**Mus musculus Acan, Aggrecan core protein**

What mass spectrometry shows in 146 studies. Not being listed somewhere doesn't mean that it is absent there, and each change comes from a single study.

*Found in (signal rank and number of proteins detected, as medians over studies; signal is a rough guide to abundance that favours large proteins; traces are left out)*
nucleus pulposus [#5 of 4300 (1 study)]
thoracic aorta [#180 of 7900 (1 study)]
forepaw [#170 of 3500 (1 study)]
trachea [#140 of 1300 (1 study)]
ear dermis [#200 of 2000 (1 study)]
cochlea [#180 of 1300 (1 study)]
synovial fluid [#350 of 2000 (1 study)]
aorta [#480 of 3600 (5 studies, 180 to 1700)]
aortic arch [#410 of 1700 (3 studies, 250 to 570)]
thalamus [#1100 of 8800 (1 study)]
olfactory bulb [#910 of 5200 (2 studies, 710 to 1100)]
calvaria [#930 of 4600 (1 study)]
spinal cord [#810 of 3400 (4 studies, 600 to 1200)]
cerebrospinal fluid [#540 of 1500 (6 studies, 390 to 690)]
NCU10K cells [#1000 of 3600 (1 study)]
urine [#910 of 2000 (1 study)]
frontal cortex [#1600 of 5400 (2 studies)]
midbrain [#1600 of 5100 (1 study)]
brain [#1800 of 5800 (33 studies, middle half 1500 to 2400)]
dentate gyrus [#1400 of 3800 (2 studies, 900 to 2000)]
forearm bone [#1900 of 6400 (1 study)]
cerebral cortex [#2000 of 6500 (10 studies, middle half 1200 to 2700)]
hippocampus [#1800 of 4800 (32 studies, middle half 1400 to 2500)]
cerebellum [#2100 of 6300 (4 studies, 1700 to 3600)]
cortex [#1800 of 4200 (3 studies, 1700 to 2900)]
ventral tegmental area [#1600 of 3200 (1 study)]
skeletal muscle [#2000 of 5100 (2 studies, 1900 to 2100)]
back skin [#1700 of 3600 (1 study)]
femur [#1800 of 3700 (2 studies, 120 to 3400)]
tendon [#1800 of 3600 (1 study)]
prefrontal cortex [#2400 of 6200 (3 studies, 1600 to 2900)]
hippocampal graft (Homo sapiens with Mus musculus) [#2900 of 7600 (1 study)]
corpus callosum [#2400 of 5100 (2 studies, 2200 to 2600)]
primary neurons [#3300 of 9200 (1 study)]
hypothalamus [#2700 of 6300 (5 studies, 870 to 3700)]
pelvis [#2900 of 6100 (1 study)]
striatum [#3100 of 6500 (5 studies, 1500 to 4200)]
diaphragm [#3000 of 6100 (1 study)]
blood myeloid cells [#3300 of 6000 (1 study)]
pancreatic epithelial cells [#3400 of 5400 (1 study)]
liver [#3900 of 6200 (4 studies, 1800 to 5500)]
embryo head [#4500 of 7400 (1 study)]
pancreatic cancer cells [#4600 of 7100 (1 study)]
kidney [#5900 of 11000 (1 study)]
microglia [#5100 of 7400 (1 study)]
lung [#6600 of 9700 (1 study)]

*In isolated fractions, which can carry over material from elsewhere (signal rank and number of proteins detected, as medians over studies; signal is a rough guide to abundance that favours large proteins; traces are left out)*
pancreatic cancer cells, culture medium [#99 of 2800 (1 study)]
bone marrow-derived dendritic cells, phagosomes [#190 of 2300 (1 study)]
spinal cord, insoluble fraction [#390 of 3800 (1 study)]

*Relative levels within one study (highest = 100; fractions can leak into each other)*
brain 100, liver 10, kidney 8
brain 100, liver 24, kidney 19
dorsal spinal cord 100
tectum 100, olfactory bulb 42, septum 37, striatum 31, down to cerebellum 22
fractions of 4T1 cells: small extracellular vesicles 100

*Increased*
high-fat diet vs normal chow diet — aorta arch of adult male Ldlr-/- mice — 1.5× (n=5)
high-fat diet vs regular chow diet, 6 months — aorta of Ldlr-deficient mice — 2.4× (n=4)
smooth muscle Srf knockout vs Cre-negative control — whole aorta of Srf-floxed mice treated with tamoxifen — 2.5× (n=6)
4 weeks vs 1 week of age — brain of C57BL/6J mice — 5.9× (n=9)
7-nitroindazole vs untreated, in Cntnap2 knockout — cerebral cortex of 6-week-old male mice — 1.9× (n=4)
neonatal vs normal-hearing adult — cochleae of male BALB/c mice vs cochleae of adult male BALB/c mice — 10× (n=3)
450 mOsm/l medium vs 350 mOsm/l control, both at 37 °C — quiescent primary lung fibroblasts from mice, grown to confluence in culture — 1.4× (n=2)
32 °C vs 37 °C, both in 350 mOsm/l medium — quiescent primary lung fibroblasts from mice, grown to confluence in culture — 1.5× (n=2)

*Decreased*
lysolecithin lesion at 7 dpi vs no injection — corpus callosum of mice — quantified only in 0 dpi control (n=4)
adenine-induced chronic kidney disease vs control diet, both vehicle-treated — tibial cortical bone of adult male C57BL/6JCrl mice with bone marrow removed — 4.1× (n=5)
200 nM halofuginone (5 h) vs untreated, in eIF2α S/S cells — mouse embryonic fibroblasts with wild-type eIF2α (S/S) — 1.5× (n=2)
BB94 vs DMSO — conditioned medium of cultured pancreatic cancer cells derived from KPCP mouse tumors — 2× (n=3)

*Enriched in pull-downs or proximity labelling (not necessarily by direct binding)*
anti-IgLON5 antibody-induced IgLON5 cluster proximity labeling vs control IgG labeling — primary hippocampal neurons from wild-type neonatal mice cultured to DIV12, biotinylated by antibody-guided proximity labeling — quantified only in anti-IgLON5 (n=4)

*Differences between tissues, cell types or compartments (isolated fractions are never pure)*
dorsal spinal cord vs dorsal root ganglia — Mus musculus — quantified only in Spinal cord (n=6)
kidney vs brain — Mus musculus — 12× lower (n=2)
kidney vs brain — Mus musculus — 5.2× lower (n=2)
liver vs brain — Mus musculus — 9.8× lower (n=2)
liver vs brain — Mus musculus — 4.2× lower (n=2)